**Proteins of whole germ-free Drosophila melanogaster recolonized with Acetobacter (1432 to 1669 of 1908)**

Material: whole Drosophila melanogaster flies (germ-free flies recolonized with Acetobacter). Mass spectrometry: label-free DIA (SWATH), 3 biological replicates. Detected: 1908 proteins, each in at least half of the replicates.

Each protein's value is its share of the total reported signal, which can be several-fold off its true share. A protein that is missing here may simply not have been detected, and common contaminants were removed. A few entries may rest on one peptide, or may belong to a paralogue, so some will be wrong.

| Rank | Gene | Description | Amount (ppm) | Found in |
| --- | --- | --- | --- | --- |
| 1432 | ref(2)P | Protein ref(2)P | 18 | 3/3 |
| 1433 | Dmel\CG5561 | AT11641p | 18 | 3/3 |
| 1434 | e | Beta-alanyl-bioamine nonribosomal peptide synthetase ebony | 18 | 3/3 |
| 1435 | Ak3 | GTP:AMP phosphotransferase, mitochondrial | 18 | 3/3 |
| 1436 | Dmel\CG11241 | Alanine--glyoxylate aminotransferase 2, mitochondrial | 18 | 2/3 |
| 1437 | Dmel\CG30392 | GLTP domain-containing protein | 18 | 3/3 |
| 1438 | Dmel\CG31140 | Diacylglycerol kinase | 17 | 3/3 |
| 1439 | Dmel\CG17562 | Fatty acyl-CoA reductase | 17 | 3/3 |
| 1440 | Arf4 | ADP ribosylation factor 4 | 17 | 3/3 |
| 1441 | TrpRS-m | Tryptophanyl-tRNA synthetase | 17 | 3/3 |
| 1442 | Dmel\CG8586 | Peptidase S1 domain-containing protein | 17 | 3/3 |
| 1443 | FBgn 33734 | LD23856p | 17 | 3/3 |
| 1444 | Arlr | Endoribonuclease Arlr | 17 | 3/3 |
| 1445 | mRpL12 | GM03767p | 17 | 3/3 |
| 1446 | CG10727 | CRAL-TRIO domain-containing protein | 17 | 3/3 |
| 1447 | Gbs-76A | Glycogen-binding subunit 76A | 17 | 3/3 |
| 1448 | Acp32CD | Accessory gland protein Acp32CD | 17 | 2/3 |
| 1449 | 15010468 | Haloacid dehalogenase-like hydrolase domain-containing protein 2 | 17 | 3/3 |
| 1450 | Dmel\CG15211 | MARVEL domain-containing protein | 17 | 3/3 |
| 1451 | Nepl19 | Neprilysin-like 19 | 17 | 2/3 |
| 1452 | BcDNA:AT30027 | FI08349p | 17 | 3/3 |
| 1453 | AhcyL1 | Adenosylhomocysteinase-like 1 | 17 | 3/3 |
| 1454 | Nmdmc | Bifunctional methylenetetrahydrofolate dehydrogenase/cyclohydrolase, mitochondrial | 17 | 3/3 |
| 1455 | pdgy | Luciferin 4-monooxygenase | 17 | 3/3 |
| 1456 | CNBP | CCHC-type zinc finger nucleic acid binding protein | 17 | 3/3 |
| 1457 | EMC3 | ER membrane protein complex subunit 3 | 16 | 3/3 |
| 1458 | slf | C-type lectin domain-containing protein | 16 | 3/3 |
| 1459 | yellow-c | Protein yellow | 16 | 3/3 |
| 1460 | Cyp4d1 | Cytochrome P450 4d1 | 16 | 2/3 |
| 1461 | Rab7 | Ras-related protein Rab7 | 16 | 3/3 |
| 1462 | anon-WO0140519.33 | ADH_N domain-containing protein | 16 | 3/3 |
| 1463 | CG18508 | UPF0729 protein CG18508 | 16 | 3/3 |
| 1464 | Cyp313a1 | Probable cytochrome P450 313a1 | 16 | 3/3 |
| 1465 | 38C.55 | Lysosomal Pro-X carboxypeptidase | 16 | 2/3 |
| 1466 | Ance | Angiotensin-converting enzyme | 16 | 3/3 |
| 1467 | CG1354 | Obg-like ATPase 1 | 16 | 3/3 |
| 1468 | Ufl1 | E3 UFM1-protein ligase 1 homolog | 16 | 3/3 |
| 1469 | P5cr-2 | Pyrroline-5-carboxylate reductase | 16 | 3/3 |
| 1470 | Dmel\CG11655 | RH04535p | 16 | 3/3 |
| 1471 | RpS30 | 40S ribosomal protein S30 | 16 | 3/3 |
| 1472 | Dmel\CG16772 | FI17342p1 | 16 | 3/3 |
| 1473 | AspRS-m | AA_TRNA_LIGASE_II domain-containing protein | 16 | 2/3 |
| 1474 | CG32780 | Oligopeptide transporter 1 | 16 | 3/3 |
| 1475 | PAPLA1 | LD21067p | 16 | 3/3 |
| 1476 | SmD2 | Probable small nuclear ribonucleoprotein Sm D2 | 16 | 2/3 |
| 1477 | eIF3l | Eukaryotic translation initiation factor 3 subunit L | 16 | 3/3 |
| 1478 | ClpX | ClpX-type ZB domain-containing protein | 16 | 3/3 |
| 1479 | Vps60 | Charged multivesicular body protein 5 | 16 | 3/3 |
| 1480 | Cad86C | Cadherin-86C | 15 | 2/3 |
| 1481 | Dmel\CG6628 | SCP domain-containing protein | 15 | 2/3 |
| 1482 | SrpRalpha | Signal recognition particle receptor subunit alpha homolog | 15 | 3/3 |
| 1483 | CCT4 | T-complex protein 1 subunit delta | 15 | 3/3 |
| 1484 | ncm | Pre-mRNA-splicing factor CWC22 homolog | 15 | 3/3 |
| 1485 | veli | Protein lin-7 homolog | 15 | 3/3 |
| 1486 | Flo2 | Flotillin-2 | 15 | 3/3 |
| 1487 | CG11005 | LD44221p | 15 | 3/3 |
| 1488 | Prip | MIP17260p | 15 | 3/3 |
| 1489 | Npl4 | Nuclear protein localization protein 4 homolog | 15 | 3/3 |
| 1490 | Vps24 | GH14561p | 15 | 3/3 |
| 1491 | p47 | NSFL1 cofactor p47 | 15 | 3/3 |
| 1492 | Nrd1 | FI23714p1 | 15 | 3/3 |
| 1493 | Ctr1B | Copper transporter | 15 | 2/3 |
| 1494 | osp | Protein outspread | 15 | 2/3 |
| 1495 | CSN4 | COP9 signalosome complex subunit 4 | 15 | 3/3 |
| 1496 | CG18473 | Phosphotriesterase-related protein | 15 | 3/3 |
| 1497 | LeuRS | Leucyl-tRNA synthetase | 15 | 2/3 |
| 1498 | Fmo-1 | Flavin-containing monooxygenase | 14 | 2/3 |
| 1499 | Dmel\CG17593 | Coiled-coil domain-containing protein 47 | 14 | 3/3 |
| 1500 | PpD3 | Protein-serine/threonine phosphatase | 14 | 3/3 |
| 1501 | AAF47782 | Fibrinogen C-terminal domain-containing protein | 14 | 3/3 |
| 1502 | slif | AA_permease_C domain-containing protein | 14 | 2/3 |
| 1503 | eIF5B | Eukaryotic translation initiation factor 5B | 14 | 3/3 |
| 1504 | Gclm | GCS light chain | 14 | 3/3 |
| 1505 | ras | Inosine-5'-monophosphate dehydrogenase | 14 | 3/3 |
| 1506 | Dmel\CG10184 | Beta_elim_lyase domain-containing protein | 14 | 3/3 |
| 1507 | Cyp4d21 | Probable cytochrome P450 4d21 | 14 | 3/3 |
| 1508 | PIP4K | PIPK domain-containing protein | 14 | 3/3 |
| 1509 | Sps1 | Inactive selenide, water dikinase-like protein | 14 | 3/3 |
| 1510 | Sec24CD | Secretory 24CD, isoform C | 14 | 3/3 |
| 1511 | pnut | Protein peanut | 14 | 3/3 |
| 1512 | CG12259 | Protein FAM50 homolog | 14 | 2/3 |
| 1513 | La | La protein homolog | 14 | 3/3 |
| 1514 | yip7 | Peptidase S1 domain-containing protein | 14 | 3/3 |
| 1515 | CG32500 | NFU1 iron-sulfur cluster scaffold homolog, mitochondrial | 14 | 3/3 |
| 1516 | Uros1 | Hydroxymethylbilane hydrolyase [cyclizing] | 14 | 3/3 |
| 1517 | CG15084 | Coiled-coil domain-containing protein 130 homolog | 14 | 3/3 |
| 1518 | Dmel\CG7791 | Peptidase_M3 domain-containing protein | 14 | 3/3 |
| 1519 | TRAM | Translocating chain-associated membrane protein | 14 | 3/3 |
| 1520 | ND-B14.7 | Complex I-B14.7 | 14 | 3/3 |
| 1521 | TM9SF4 | Transmembrane 9 superfamily member | 13 | 3/3 |
| 1522 | Dmel\CG7556 | GH07340p | 13 | 3/3 |
| 1523 | CG10167 | Macro domain-containing protein | 13 | 3/3 |
| 1524 | CAH1 | Carbonic anhydrase | 13 | 3/3 |
| 1525 | Fs(2)Ket | Importin subunit beta | 13 | 3/3 |
| 1526 | GstO2 | Glutathione S transferase O2, isoform A | 13 | 2/3 |
| 1527 | Fitm2 | Acyl-coenzyme A diphosphatase FITM2 | 13 | 2/3 |
| 1528 | Sfxn1-3 | Sideroflexin-1-3 | 13 | 3/3 |
| 1529 | Dmel\CG31205 | Peptidase S1 domain-containing protein | 13 | 3/3 |
| 1530 | Triap2 | AT19138p | 13 | 2/3 |
| 1531 | Dmel\CG7054 | GH14779p | 13 | 3/3 |
| 1532 | Dmel\CG3909 | WD_REPEATS_REGION domain-containing protein | 13 | 3/3 |
| 1533 | Kap-alpha3 | Importin subunit alpha | 13 | 3/3 |
| 1534 | ApepP | Xaa-Pro aminopeptidase ApepP | 13 | 3/3 |
| 1535 | DCTN1-p150 | Dynactin subunit 1 | 13 | 3/3 |
| 1536 | Hmgs | 3-hydroxy-3-methylglutaryl coenzyme A synthase | 13 | 3/3 |
| 1537 | Dmel\CG2246 | Pribosyltran_N domain-containing protein | 13 | 3/3 |
| 1538 | Usp7 | Ubiquitin carboxyl-terminal hydrolase 7 | 13 | 3/3 |
| 1539 | Dip-C | AMP_N domain-containing protein | 13 | 3/3 |
| 1540 | OtopLa | Otopetrin-like a, isoform C | 12 | 3/3 |
| 1541 | NdufAF4 | NADH dehydrogenase [ubiquinone] 1 alpha subcomplex assembly factor 4 | 12 | 3/3 |
| 1542 | ATPsynGL | ATP synthase subunit | 12 | 3/3 |
| 1543 | eRF3 | Tr-type G domain-containing protein | 12 | 3/3 |
| 1544 | nemy | Cytochrome b561 domain-containing protein | 12 | 3/3 |
| 1545 | CG8054 | MFS domain-containing protein | 12 | 3/3 |
| 1546 | nonA | Protein no-on-transient A | 12 | 3/3 |
| 1547 | CT16527 | COesterase domain-containing protein | 12 | 3/3 |
| 1548 | MCU | Calcium uniporter protein, mitochondrial | 12 | 3/3 |
| 1549 | Tom70 | FI03495p | 12 | 3/3 |
| 1550 | AANATL7 | Arylalkylamine N-acetyltransferase-like 7, isoform A | 12 | 2/3 |
| 1551 | Uqcc1 | Ubiquinol-cytochrome c reductase complex assembly factor 1 | 12 | 2/3 |
| 1552 | Npc2a | NPC intracellular cholesterol transporter 2 homolog a | 12 | 3/3 |
| 1553 | dpr5 | Defective proboscis extension response 5, isoform A | 12 | 3/3 |
| 1554 | Cyp12e1 | Probable cytochrome P450 12e1, mitochondrial | 12 | 3/3 |
| 1555 | Dmel\CG5853 | ABC transporter domain-containing protein | 12 | 3/3 |
| 1556 | Dmel\CG4829 | Uncharacterized protein, isoform B | 12 | 3/3 |
| 1557 | Dmel\CG8531 | J domain-containing protein | 12 | 3/3 |
| 1558 | CG11134 | Probable methylthioribulose-1-phosphate dehydratase | 12 | 3/3 |
| 1559 | Dmel\CG31086 | Uncharacterized protein, isoform A | 11 | 3/3 |
| 1560 | Nedd8 | Ubiquitin-like protein NEDD8 | 11 | 3/3 |
| 1561 | Dmel\CG3625 | GH04039p | 11 | 3/3 |
| 1562 | pst | DUF4781 domain-containing protein | 11 | 2/3 |
| 1563 | Sec24AB | Secretory 24AB, isoform A | 11 | 3/3 |
| 1564 | Tina-1 | Troponin C-akin-1 protein | 11 | 3/3 |
| 1565 | Lasp | LIM and SH3 domain protein Lasp | 11 | 3/3 |
| 1566 | Nup358 | E3 SUMO-protein ligase RanBP2 | 11 | 3/3 |
| 1567 | eIF3m | Eukaryotic translation initiation factor 3 subunit M | 11 | 2/3 |
| 1568 | Dmel\CG13833 | Short-chain dehydrogenase/reductase 3 | 11 | 3/3 |
| 1569 | CG9798 | Elongation of very long chain fatty acids protein | 11 | 3/3 |
| 1570 | Mcm3 | DNA replication licensing factor Mcm3 | 11 | 2/3 |
| 1571 | sw | Cytoplasmic dynein 1 intermediate chain | 11 | 3/3 |
| 1572 | Dmel\CG30122 | Uncharacterized protein, isoform C | 11 | 3/3 |
| 1573 | msd5 | Augmin complex subunit msd5 | 11 | 3/3 |
| 1574 | Prosbeta3 | Proteasome subunit beta type-3 | 11 | 3/3 |
| 1575 | Nmt | Glycylpeptide N-tetradecanoyltransferase | 11 | 3/3 |
| 1576 | Dlc90F | Dynein light chain Tctex-type | 11 | 3/3 |
| 1577 | Osbp | Oxysterol-binding protein | 11 | 3/3 |
| 1578 | BomT3 | Bomanin tailed 3, isoform A | 11 | 3/3 |
| 1579 | BG:DS00941.11 | GH07914p | 11 | 3/3 |
| 1580 | mino | PlsC domain-containing protein | 11 | 3/3 |
| 1581 | Dmel\CG3164 | ABC transporter domain-containing protein | 11 | 3/3 |
| 1582 | CG5021 | Uncharacterized Golgi apparatus membrane protein-like protein CG5021 | 11 | 2/3 |
| 1583 | bol | Protein boule | 11 | 3/3 |
| 1584 | Srlp | LP03547p | 11 | 3/3 |
| 1585 | Cpr97Eb | Cuticular protein 97Eb | 11 | 3/3 |
| 1586 | chic | Profilin | 11 | 3/3 |
| 1587 | EMC4 | ER membrane protein complex subunit 4 | 11 | 3/3 |
| 1588 | Jafrac2 | Thioredoxin domain-containing protein | 11 | 3/3 |
| 1589 | Idgf1 | Chitinase-like protein Idgf1 | 11 | 3/3 |
| 1590 | Dmel\CG8839 | Amidase domain-containing protein | 11 | 3/3 |
| 1591 | Dmel\CG8526 | Asparaginase | 11 | 2/3 |
| 1592 | Cyp12a4 | Probable cytochrome P450 12a4, mitochondrial | 11 | 3/3 |
| 1593 | anon-WO0140519.68 | GH26094p | 11 | 3/3 |
| 1594 | mys | Integrin beta-PS | 11 | 3/3 |
| 1595 | metro | Menage a trois, isoform A | 11 | 3/3 |
| 1596 | Mtx2 | LD33138p | 10 | 2/3 |
| 1597 | Dmel\CG31373 | Peptide deformylase | 10 | 3/3 |
| 1598 | Dhod | Dihydroorotate dehydrogenase (quinone), mitochondrial | 10 | 3/3 |
| 1599 | Dmel\CG5089 | GH06435p | 10 | 3/3 |
| 1600 | Diedel3 | Diedel 3, isoform A | 10 | 3/3 |
| 1601 | c12.2 | VWFA domain-containing protein | 10 | 3/3 |
| 1602 | Spase25 | Signal peptidase complex subunit 2 | 10 | 3/3 |
| 1603 | Dmel\CG42376 | GH09380p1 | 10 | 2/3 |
| 1604 | Dmel\CG7646 | Uncharacterized protein, isoform A | 10 | 3/3 |
| 1605 | Hrb27C | Heterogeneous nuclear ribonucleoprotein 27C | 10 | 3/3 |
| 1606 | HisRS | Histidine--tRNA ligase | 10 | 3/3 |
| 1607 | ste24a | CAAX prenyl protease | 10 | 3/3 |
| 1608 | Elp4 | Elongator complex protein 4 | 10 | 3/3 |
| 1609 | 13506 | FI23916p1 | 10 | 3/3 |
| 1610 | Dmel\CG34284 | HDC14388 | 10 | 3/3 |
| 1611 | Cht12 | Chitin-binding type-2 domain-containing protein | 10 | 3/3 |
| 1612 | Dmel\CG17575 | SCP domain-containing protein | 10 | 3/3 |
| 1613 | Rpe | Ribulose-phosphate 3-epimerase | 10 | 3/3 |
| 1614 | mat | Uncharacterized protein | 10 | 3/3 |
| 1615 | Top2 | DNA topoisomerase 2 | 9.8 | 2/3 |
| 1616 | Use1 | Vesicle transport protein USE1 | 9.8 | 3/3 |
| 1617 | Hsp23 | Heat shock protein 23 | 9.7 | 3/3 |
| 1618 | Dmel\CG6230 | Cation-transporting ATPase | 9.7 | 3/3 |
| 1619 | eys | Protein eyes shut | 9.7 | 3/3 |
| 1620 | ScsbetaG | Succinate--CoA ligase | 9.7 | 3/3 |
| 1621 | Acn | Acinus, isoform A | 9.7 | 3/3 |
| 1622 | Dmel\CG11550 | CRAL-TRIO domain-containing protein | 9.7 | 3/3 |
| 1623 | Cdlc2/ctp | Dynein light chain 2, cytoplasmic | 9.6 | 3/3 |
| 1624 | retinin | Retinin | 9.6 | 3/3 |
| 1625 | alien | COP9 signalosome complex subunit 2 | 9.5 | 3/3 |
| 1626 | cold | UPAR/Ly6 domain-containing protein cold | 9.5 | 3/3 |
| 1627 | Alp2 | Alkaline phosphatase | 9.4 | 3/3 |
| 1628 | wat | Fatty acyl-CoA reductase wat | 9.4 | 3/3 |
| 1629 | rngo | AT13091p | 9.3 | 2/3 |
| 1630 | Cdep | Moesin/ezrin/radixin homolog 1 | 9.3 | 2/3 |
| 1631 | Ufc1 | Ubiquitin-fold modifier-conjugating enzyme 1 | 9.3 | 3/3 |
| 1632 | Vps29 | Vacuolar protein sorting-associated protein 29 | 9.3 | 3/3 |
| 1633 | Dmel\CG4377 | DUF753 domain-containing protein | 9.3 | 3/3 |
| 1634 | mRpL22 | Large ribosomal subunit protein uL22m | 9.3 | 2/3 |
| 1635 | BG:DS07486.5 | IP10836p | 9.2 | 2/3 |
| 1636 | Drat | PKS_ER domain-containing protein | 9.2 | 3/3 |
| 1637 | Tom5 | RH17559p | 9.2 | 2/3 |
| 1638 | Or59c | Putative odorant receptor 59c | 9.2 | 2/3 |
| 1639 | Dmel\CG1824 | Mitochondrial potassium channel ATP-binding subunit | 9.2 | 3/3 |
| 1640 | Ifrd1 | Interferon-related developmental regulator 1 | 9.2 | 2/3 |
| 1641 | CG32795 | Transmembrane protein 120 homolog | 9.1 | 3/3 |
| 1642 | CG10020 | Uncharacterized protein, isoform E | 9 | 3/3 |
| 1643 | Tsp42Ei | Tetraspanin | 8.9 | 2/3 |
| 1644 | ens | Ensconsin, isoform F | 8.9 | 3/3 |
| 1645 | dmCG10311 | RE61190p | 8.8 | 3/3 |
| 1646 | Acer | Angiotensin-converting enzyme-related protein | 8.8 | 3/3 |
| 1647 | nwk | Protein nervous wreck | 8.8 | 3/3 |
| 1648 | Ugt37D1 | FI03416p | 8.7 | 3/3 |
| 1649 | Tdc2 | MIP05841p | 8.7 | 3/3 |
| 1650 | Gyg | Glycogenin, isoform E | 8.7 | 3/3 |
| 1651 | Pgam5-2 | Phosphoglycerate mutase 5-2 | 8.7 | 3/3 |
| 1652 | Rab3 | Ras-related protein Rab-3 | 8.6 | 3/3 |
| 1653 | LysRS | Lysine--tRNA ligase | 8.6 | 3/3 |
| 1654 | Uggt | UDP-glucose:glycoprotein glucosyltransferase | 8.5 | 3/3 |
| 1655 | mask | Ankyrin repeat and KH domain-containing protein mask | 8.5 | 2/3 |
| 1656 | Dmel\CG13907 | GH22266p | 8.5 | 3/3 |
| 1657 | Lpin | Phosphatidate phosphatase | 8.4 | 3/3 |
| 1658 | Qsox1 | Sulfhydryl oxidase | 8.4 | 2/3 |
| 1659 | NUCB1 | Nucleobindin 1 | 8.4 | 2/3 |
| 1660 | tsu | RNA-binding protein 8A | 8.4 | 3/3 |
| 1661 | by | SH2 domain-containing protein | 8.4 | 3/3 |
| 1662 | Caf1-55 | Chromatin assembly factor 1 p55 subunit | 8.3 | 3/3 |
| 1663 | meigo | Solute carrier family 35 member B1 homolog | 8.3 | 3/3 |
| 1664 | GC1 | Glutamate carrier 1, isoform A | 8.3 | 2/3 |
| 1665 | Dmel\CG7997 | Alpha-galactosidase | 8.2 | 3/3 |
| 1666 | Klc | Kinesin light chain | 8.1 | 2/3 |
| 1667 | mts | Serine/threonine-protein phosphatase PP2A | 8 | 3/3 |
| 1668 | NimB2 | HL01444p | 7.9 | 3/3 |
| 1669 | cer | Inhibitor_I29 domain-containing protein | 7.9 | 2/3 |